# Spent medium of human BT-474 breast cancer cells: 5 µM Fasnall versus vehicle for 24 h

BT-474 breast cancer cells were treated for 24 h with 5 µM Fasnall or with DMSO, and the culture medium was extracted and profiled by targeted LC-MS/MS. Fasnall was marketed as a fatty acid synthase inhibitor, but this study identifies it as an inhibitor of mitochondrial Complex I. Blocking Complex I limits oxidative phosphorylation and pushes cells toward glycolysis.

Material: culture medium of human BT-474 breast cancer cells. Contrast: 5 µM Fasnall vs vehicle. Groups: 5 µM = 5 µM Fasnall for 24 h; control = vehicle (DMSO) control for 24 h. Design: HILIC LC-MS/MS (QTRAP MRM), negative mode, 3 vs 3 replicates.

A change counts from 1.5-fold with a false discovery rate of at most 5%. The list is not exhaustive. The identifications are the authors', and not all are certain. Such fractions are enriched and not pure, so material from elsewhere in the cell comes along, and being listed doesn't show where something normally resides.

Of 50 compounds compared, 3 were higher and 3 lower in “5 µM” than in “control”.

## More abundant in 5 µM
- Lactic acid: 3.6×, 3/3 agree
- Taurine: 2.2×, 3/3 agree
- Fumaric acid: 2.1×, 3/3 agree

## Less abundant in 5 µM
- Glucose: 2×, 3/3 agree
- 2-Oxoglutaric acid: 1.6×, 3/3 agree
- Uric acid: 1.6×, 3/3 agree

Lactic acid in the medium rises 3.6-fold while glucose falls 2-fold, consistent with greater glucose consumption and lactate export once respiration is inhibited. Fumaric acid and taurine released into the medium also increase.